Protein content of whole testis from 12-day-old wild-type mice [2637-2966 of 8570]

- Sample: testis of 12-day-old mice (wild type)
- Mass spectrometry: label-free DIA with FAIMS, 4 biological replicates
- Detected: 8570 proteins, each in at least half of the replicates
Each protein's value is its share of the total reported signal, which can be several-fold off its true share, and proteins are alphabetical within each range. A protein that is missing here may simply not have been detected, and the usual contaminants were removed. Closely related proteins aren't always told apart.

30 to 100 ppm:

| gene name | protein |
| --- | --- |
| 8030474K03Rik | RIKEN cDNA 8030474K03 gene |
| Aard | Alanine- and arginine-rich domain-containing protein |
| Aass | Alpha-aminoadipic semialdehyde synthase, mitochondrial |
| Acad12 | Acyl-Coenzyme A dehydrogenase family, member 12 |
| Ace | Angiotensin-converting enzyme |
| Acyp2 | Acylphosphatase-2 |
| Afdn | Afadin |
| Afm | Afamin |
| Agfg1 | Arf-GAP domain and FG repeat-containing protein 1 |
| Agpat1 | 1-acyl-sn-glycerol-3-phosphate acyltransferase alpha |
| Agpat3 | 1-acyl-sn-glycerol-3-phosphate acyltransferase gamma |
| Ahcyl2 | Putative adenosylhomocysteinase 3 |
| Ak4 | Adenylate kinase 4, mitochondrial |
| Akap8l | A-kinase anchor protein 8-like |
| Aldoc | Fructose-bisphosphate aldolase C |
| Alpl | Alkaline phosphatase, tissue-nonspecific isozyme |
| Amdhd2 | N-acetylglucosamine-6-phosphate deacetylase |
| Anapc5 | Anaphase-promoting complex subunit 5 |
| Ankrd13a | Ankyrin repeat domain-containing protein 13A |
| Ap1s2 | AP-1 complex subunit sigma-2 |
| Aqr | RNA helicase aquarius |
| Arfip1 | Arfaptin-1 |
| Arid1a | AT-rich interactive domain-containing protein 1A |
| Art4 | Ecto-ADP-ribosyltransferase 4 |
| As3mt | Arsenite methyltransferase |
| Asph | Aspartyl/asparaginyl beta-hydroxylase |
| Atg16l1 | Autophagy-related protein 16-1 |
| Atg5 | Autophagy protein 5 |
| Atm | Serine-protein kinase ATM |
| Atp1b3 | Sodium/potassium-transporting ATPase subunit beta-3 |
| Atp6v1d | V-type proton ATPase subunit D |
| Auh | Methylglutaconyl-CoA hydratase, mitochondrial |
| B2m | Beta-2-microglobulin |
| Bag2 | BAG family molecular chaperone regulator 2 |
| Bcl7b | B-cell CLL/lymphoma 7 protein family member B |
| Birc6 | Dual E2 ubiquitin-conjugating enzyme/E3 ubiquitin-protein ligase BIRC6 |
| Brip1 | Fanconi anemia group J protein homolog |
| Btf3 | Transcription factor BTF3 |
| Ca3 | Carbonic anhydrase 3 |
| Camk2b | Calcium/calmodulin-dependent protein kinase type II subunit beta |
| Cand2 | Cullin-associated NEDD8-dissociated protein 2 |
| Capg | Macrophage-capping protein |
| Ccz1 | Vacuolar fusion protein CCZ1 homolog |
| Cd2bp2 | CD2 antigen cytoplasmic tail-binding protein 2 |
| Cdc26 | Anaphase-promoting complex subunit CDC26 |
| Cdc40 | Pre-mRNA-processing factor 17 |
| Cdk13 | Cyclin-dependent kinase 13 |
| Cdk5rap3 | CDK5 regulatory subunit-associated protein 3 |
| Cdk9 | Cyclin-dependent kinase 9 |
| Cert1 | Ceramide transfer protein |
| Cfap20 | Cilia- and flagella-associated protein 20 |
| Chd1l | Chromodomain-helicase-DNA-binding protein 1-like |
| Chd3 | DNA helicase |
| Chlsn | Cholesin |
| Chmp2b | Charged multivesicular body protein 2b |
| Chmp3 | Charged multivesicular body protein 3 |
| Clpb | Mitochondrial disaggregase |
| Clybl | Citramalyl-CoA lyase, mitochondrial |
| Cnot3 | CCR4-NOT transcription complex subunit 3 |
| Cnot9 | CCR4-NOT transcription complex subunit 9 |
| Cnpy4 | Protein canopy homolog 4 |
| Cog5 | Conserved oligomeric Golgi complex subunit 5 |
| Cog7 | Conserved oligomeric Golgi complex subunit 7 |
| Col4a3 | Collagen alpha-3(IV) chain |
| Coq8a | Atypical kinase COQ8A, mitochondrial |
| Coq9 | Ubiquinone biosynthesis protein COQ9, mitochondrial |
| Cox6a1 | Cytochrome c oxidase subunit 6A1, mitochondrial |
| Cox7a2l | Cytochrome c oxidase subunit 7A2-like, mitochondrial |
| Cpped1 | Serine/threonine-protein phosphatase CPPED1 |
| Crtap | Cartilage-associated protein |
| Csnk1d | Casein kinase I isoform delta |
| Ctnna2 | Catenin alpha-2 |
| Ctsf | Cathepsin F |
| Cul4a | Cullin-4A |
| Cutc | Copper homeostasis protein cutC homolog |
| Cyth1 | Cytohesin-1 |
| Dag1 | Dystroglycan 1 |
| Dap3 | Small ribosomal subunit protein mS29 |
| Dcaf1 | DDB1- and CUL4-associated factor 1 |
| Dcun1d5 | DCN1-like protein 5 |
| Ddb2 | DNA damage-binding protein 2 |
| Ddi2 | Protein DDI1 homolog 2 |
| Ddx47 | Probable ATP-dependent RNA helicase DDX47 |
| Dhrs11 | Dehydrogenase/reductase SDR family member 11 |
| Dhrs13 | Dehydrogenase/reductase SDR family member 13 |
| Dhx36 | ATP-dependent DNA/RNA helicase DHX36 |
| Dhx57 | Putative ATP-dependent RNA helicase DHX57 |
| Diablo | Diablo IAP-binding mitochondrial protein |
| Dimt1 | Dimethyladenosine transferase |
| Dmd | Dystrophin |
| Dpep1 | Dipeptidase 1 |
| Dusp9 | Dual specificity protein phosphatase |
| Ebna1bp2 | Probable rRNA-processing protein EBP2 |
| Eea1 | Early endosome antigen 1 |
| Eefsec | Selenocysteine-specific elongation factor |
| Efl1 | Elongation factor-like GTPase 1 |
| Ei24 | Etoposide-induced protein 2.4 |
| Eif2b2 | Translation initiation factor eIF2B subunit beta |
| Elmod2 | ELMO domain-containing protein 2 |
| Entpd5 | Ectonucleoside triphosphate diphosphohydrolase 5 |
| Ep300 | Histone acetyltransferase p300 |
| Eps15l1 | Epidermal growth factor receptor substrate 15-like 1 |
| Eri3 | ERI1 exoribonuclease 3 |
| Esyt2 | Extended synaptotagmin-2 |
| Exosc5 | Exosome complex component RRP46 |
| Fads1 | Acyl-CoA (8-3)-desaturase |
| Faim | Fas apoptotic inhibitory molecule 1 |
| Fam210a | Protein FAM210A |
| Fcho2 | F-BAR domain only protein 2 |
| Fcsk | L-fucose kinase |
| Fdps | Farnesyl pyrophosphate synthase |
| Firrm | FIGNL1-interacting regulator of recombination and mitosis |
| Fsd1 | Fibronectin type III and SPRY domain-containing protein 1 |
| Fundc2 | FUN14 domain-containing protein 2 |
| Gaa | Lysosomal alpha-glucosidase |
| Gak | Cyclin-G-associated kinase |
| Galk2 | N-acetylgalactosamine kinase |
| Gas2l1 | GAS2-like protein 1 |
| Gba1 | Lysosomal acid glucosylceramidase |
| Gcc1 | GRIP and coiled-coil domain-containing protein 1 |
| Gclm | Glutamate--cysteine ligase regulatory subunit |
| Gfpt1 | Glutamine--fructose-6-phosphate aminotransferase [isomerizing] 1 |
| Gfpt2 | Glutamine--fructose-6-phosphate aminotransferase [isomerizing] 2 |
| Gja1 | Gap junction alpha-1 protein |
| Glrx | Glutaredoxin-1 |
| Gna14 | Guanine nucleotide-binding protein subunit alpha-14 |
| Gnaq | Guanine nucleotide-binding protein G(q) subunit alpha |
| Gnl2 | Nucleolar GTP-binding protein 2 |
| Gpx3 | Glutathione peroxidase 3 |
| Grwd1 | Glutamate-rich WD repeat-containing protein 1 |
| Gss | Glutathione synthetase |
| Gtf2e2 | General transcription factor IIE subunit 2 |
| Gtf3c1 | General transcription factor 3C polypeptide 1 |
| Hspbap1 | HSPB1-associated protein 1 |
| Igkv6-23 | Immunoglobulin kappa variable 6-23 |
| Inhca | Inhibitor of carbonic anhydrase |
| IntS13 | Integrator complex subunit 13 |
| Ints2 | Integrator complex subunit 2 |
| Ints4 | Integrator complex subunit 4 |
| Ints5 | Integrator complex subunit 5 |
| Irf2bpl | Probable E3 ubiquitin-protein ligase IRF2BPL |
| Itsn1 | Intersectin-1 |
| Kdm2a | Lysine-specific demethylase 2A |
| Kif23 | Kinesin-like protein KIF23 |
| Kif4 | Chromosome-associated kinesin KIF4 |
| Lamtor1 | Ragulator complex protein LAMTOR1 |
| Lancl2 | LanC-like protein 2 |
| Lcp1 | Plastin-2 |
| Lpcat3 | Lysophospholipid acyltransferase 5 |
| Lsm12 | Protein LSM12 |
| Lyrm4 | LYR motif-containing protein 4 |
| Macroh2a2 | Core histone macro-H2A.2 |
| Mael | Protein maelstrom homolog |
| Mapk10 | Mitogen-activated protein kinase 10 |
| Mboat2 | Membrane-bound glycerophospholipid O-acyltransferase 2 |
| Mcat | Malonyl-CoA-acyl carrier protein transacylase, mitochondrial |
| Mcts1 | Malignant T-cell-amplified sequence 1 |
| Memo1 | Protein MEMO1 |
| Mff | Mitochondrial fission factor |
| Micu2 | Calcium uptake protein 2, mitochondrial |
| Mob2 | MOB kinase activator 2 |
| Mpi | Mannose-6-phosphate isomerase |
| Mrpl14 | Large ribosomal subunit protein uL14m |
| Mrpl22 | Large ribosomal subunit protein uL22m |
| Mrpl38 | Large ribosomal subunit protein mL38 |
| Mrpl41 | Large ribosomal subunit protein mL41 |
| Mrpl45 | Large ribosomal subunit protein mL45 |
| Mrpl49 | Large ribosomal subunit protein mL49 |
| Mrpl58 | Large ribosomal subunit protein mL62 |
| Mrps27 | Small ribosomal subunit protein mS27 |
| Msi2 | RNA-binding protein Musashi homolog 2 |
| Mt-Cyb | Cytochrome b |
| Mthfd1l | Monofunctional C1-tetrahydrofolate synthase, mitochondrial |
| Mtmr2 | Phosphatidylinositol-3,5-bisphosphate 3-phosphatase MTMR2 |
| Myo6 | Unconventional myosin-VI |
| Naa10 | N-alpha-acetyltransferase 10 |
| Nadk2 | NAD kinase 2, mitochondrial |
| Naxd | ATP-dependent (S)-NAD(P)H-hydrate dehydratase |
| Nck1 | SH2/SH3 adapter protein Nck1 |
| Nck2 | Cytoplasmic protein NCK2 |
| Ndrg1 | Protein NDRG1 |
| Ndrg2 | Protein NDRG2 |
| Ndufb8 | NADH dehydrogenase [ubiquinone] 1 beta subcomplex subunit 8, mitochondrial |
| Nelfa | Negative elongation factor A |
| Nelfb | Negative elongation factor B |
| Nelfe | Negative elongation factor E |
| Nfia | Nuclear factor 1 A-type |
| Nisch | Nischarin |
| Nktr | NK-tumor recognition protein |
| Nmes1 | Normal mucosa of esophagus-specific gene 1 protein |
| Nmral1 | NmrA-like family domain-containing protein 1 |
| Nt5dc2 | 5'-nucleotidase domain containing 2 |
| Nucb2 | Nucleobindin-2 |
| Nxf3 | Nuclear RNA export factor 3 |
| Obsl1 | Obscurin-like protein 1 |
| Ogn | Mimecan |
| Otud4 | OTU domain-containing protein 4 |
| Oxa1l | Mitochondrial inner membrane protein OXA1L |
| P18528 | Ig heavy chain V region 6.96 |
| P3h1 | Prolyl 3-hydroxylase 1 |
| Pard6b | Partitioning defective 6 homolog beta |
| Parn | Poly(A)-specific ribonuclease PARN |
| Parva | Alpha-parvin |
| Pbrm1 | Protein polybromo-1 |
| Pcbd2 | Pterin-4-alpha-carbinolamine dehydratase 2 |
| Pcbp3 | Poly(rC)-binding protein 3 |
| Pcid2 | PCI domain-containing protein 2 |
| Pdlim4 | PDZ and LIM domain protein 4 |
| Pdlim5 | PDZ and LIM domain protein 5 |
| Pdlim7 | PDZ and LIM domain protein 7 |
| Pex3 | Peroxisomal biogenesis factor 3 |
| Pfkm | ATP-dependent 6-phosphofructokinase, muscle type |
| Phyhipl | Phytanoyl-CoA hydroxylase-interacting protein-like |
| Pik3c3 | Phosphatidylinositol 3-kinase catalytic subunit type 3 |
| Plod1 | Procollagen-lysine,2-oxoglutarate 5-dioxygenase 1 |
| Plod2 | Procollagen-lysine,2-oxoglutarate 5-dioxygenase 2 |
| Plpp3 | Phospholipid phosphatase 3 |
| Pold3 | DNA polymerase delta subunit 3 |
| Pole3 | DNA polymerase epsilon subunit 3 |
| Polr2g | DNA-directed RNA polymerase II subunit RPB7 |
| Polr2i | DNA-directed RNA polymerase II subunit RPB9 |
| Polr3a | DNA-directed RNA polymerase subunit |
| Ppil4 | Peptidyl-prolyl cis-trans isomerase-like 4 |
| Ppp1r14b | Protein phosphatase 1 regulatory subunit 14B |
| Ppp2r5e | Serine/threonine-protein phosphatase 2A 56 kDa regulatory subunit epsilon isoform |
| Ppp4r2 | Serine/threonine-protein phosphatase 4 regulatory subunit 2 |
| Ppp6r3 | Serine/threonine-protein phosphatase 6 regulatory subunit 3 |
| Ppwd1 | Peptidylprolyl isomerase domain and WD repeat-containing protein 1 |
| Praf2 | PRA1 family protein 2 |
| Prkci | Protein kinase C iota type |
| Prpf38b | Pre-mRNA-splicing factor 38B |
| Psmb9 | Proteasome subunit beta type-9 |
| Psmf1 | Proteasome inhibitor PI31 subunit |
| Ptgr3 | Prostaglandin reductase-3 |
| Ptrh2 | Peptidyl-tRNA hydrolase 2, mitochondrial |
| Pwp2 | Periodic tryptophan protein 2 homolog |
| Rab34 | Ras-related protein Rab-34 |
| Rabgap1l | Rab GTPase-activating protein 1-like |
| Raf1 | RAF proto-oncogene serine/threonine-protein kinase |
| Rap1b | Ras-related protein Rap-1b |
| Rbm15 | RNA-binding protein 15 |
| Rbm27 | RNA-binding protein 27 |
| Rbm42 | RNA-binding protein 42 |
| Rbm4b | RNA-binding protein 4B |
| Rbmxl1 | RNA binding motif protein, X-linked-like-1 |
| Rcl1 | RNA 3'-terminal phosphate cyclase-like protein |
| Rnaseh2a | Ribonuclease H2 subunit A |
| Rnf114 | E3 ubiquitin-protein ligase RNF114 |
| Rock2 | Rho-associated protein kinase 2 |
| Rpl7l1 | Large ribosomal subunit protein uL30-like 1 |
| Rpp30 | Ribonuclease P protein subunit p30 |
| Rps6ka1 | Ribosomal protein S6 kinase alpha-1 |
| Rrp1 | Ribosomal RNA processing protein 1 homolog A |
| Rrp1b | Ribosomal RNA processing protein 1 homolog B |
| Runx3 | Runt-related transcription factor 3 |
| Scamp2 | Secretory carrier-associated membrane protein 2 |
| Scaper | S phase cyclin A-associated protein in the ER |
| Sdf2 | Stromal cell-derived factor 2 |
| Sdf4 | 45 kDa calcium-binding protein |
| Sdhd | Succinate dehydrogenase [ubiquinone] cytochrome b small subunit, mitochondrial |
| Sec24a | Protein transport protein Sec24A |
| Sec24b | Sec24 related gene family, member B (S. cerevisiae) |
| Sec63 | Translocation protein SEC63 homolog |
| Sel1l | Protein sel-1 homolog 1 |
| Selenom | Selenoprotein M |
| Setd1a | Histone-lysine N-methyltransferase SETD1A |
| Sf1 | Splicing factor 1 |
| Skt | Sickle tail protein |
| Slc11a2 | Natural resistance-associated macrophage protein 2 |
| Slc27a6 | Long-chain fatty acid transport protein 6 |
| Slc35b2 | Adenosine 3'-phospho 5'-phosphosulfate transporter 1 |
| Slc4a1ap | Solute carrier family 4 (anion exchanger), member 1, adaptor protein |
| Smarcb1 | SWI/SNF-related matrix-associated actin-dependent regulator of chromatin subfamily B member 1 |
| Sorcs2 | VPS10 domain-containing receptor SorCS2 |
| Spag7 | Sperm-associated antigen 7 |
| Strn3 | Striatin-3 |
| Sumf2 | Inactive C-alpha-formylglycine-generating enzyme 2 |
| Syce1 | Synaptonemal complex central element protein 1 |
| Syce2 | Synaptonemal complex central element protein 2 |
| Syngr1 | Synaptogyrin-1 |
| Taok1 | Serine/threonine-protein kinase TAO1 |
| Tarbp2 | RISC-loading complex subunit TARBP2 |
| Tax1bp3 | Tax1-binding protein 3 |
| Tbc1d13 | TBC1 domain family member 13 |
| Tbl1x | F-box-like/WD repeat-containing protein TBL1X |
| Tbrg4 | FAST kinase domain-containing protein 4 |
| Tex13b | Testis expressed 13B |
| Tex2 | Testis-expressed protein 2 |
| Tfip11 | Tuftelin-interacting protein 11 |
| Thumpd3 | tRNA (guanine(6)-N(2))-methyltransferase THUMP3 |
| Timm8b | Mitochondrial import inner membrane translocase subunit Tim8 B |
| Tns1 | Tensin-1 |
| Trappc13 | Trafficking protein particle complex subunit 13 |
| Trappc4 | Trafficking protein particle complex subunit 4 |
| Trmt1 | tRNA (guanine(26)-N(2))-dimethyltransferase |
| Trmt5 | tRNA (guanine(37)-N(1))-methyltransferase |
| Tsc22d4 | TSC22 domain family protein 4 |
| Ttc27 | Tetratricopeptide repeat protein 27 |
| Tubgcp2 | Gamma-tubulin complex component 2 |
| Tut1 | Speckle targeted PIP5K1A-regulated poly(A) polymerase |
| Txlna | Alpha-taxilin |
| Txndc9 | Thioredoxin domain-containing protein 9 |
| Txnl4a | Thioredoxin-like protein 4A |
| Ube3c | Ubiquitin-protein ligase E3C |
| Ube4a | Ubiquitin conjugation factor E4 A |
| Ubl7 | Ubiquitin-like protein 7 |
| Ubr5 | E3 ubiquitin-protein ligase UBR5 |
| Uhrf1 | E3 ubiquitin-protein ligase UHRF1 |
| Upf2 | Regulator of nonsense transcripts 2 |
| Urb2 | URB2 ribosome biogenesis 2 homolog (S. cerevisiae) |
| Usp24 | Ubiquitin carboxyl-terminal hydrolase 24 |
| Usp48 | Ubiquitin carboxyl-terminal hydrolase 48 |
| Utp15 | U3 small nucleolar RNA-associated protein 15 homolog |
| Utp4 | U3 small nucleolar RNA-associated protein 4 homolog |
| Vamp8 | Vesicle-associated membrane protein 8 |
| Vps11 | Vacuolar protein sorting-associated protein 11 homolog |
| Vps13c | Intermembrane lipid transfer protein VPS13C |
| Vps4a | Vacuolar protein sorting-associated protein 4A |
| Vps53 | Vacuolar protein sorting-associated protein 53 homolog |
| Vsig10 | V-set and immunoglobulin domain-containing protein 10 |
| Wdr33 | pre-mRNA 3' end processing protein WDR33 |
| Wdr4 | tRNA (guanine-N(7)-)-methyltransferase non-catalytic subunit WDR4 |
| Wdr48 | WD repeat-containing protein 48 |
| Wdr74 | WD repeat-containing protein 74 |
| Wipf3 | WAS/WASL-interacting protein family member 3 |
| Xlr4b | X-linked lymphocyte regulated gene 4 |
| Xlr5b | X-linked lymphocyte-regulated 5B |
| Zmpste24 | CAAX prenyl protease 1 homolog |
| Znf622 | Cytoplasmic 60S subunit biogenesis factor ZNF622 |
| Znrf1 | E3 ubiquitin-protein ligase ZNRF1 |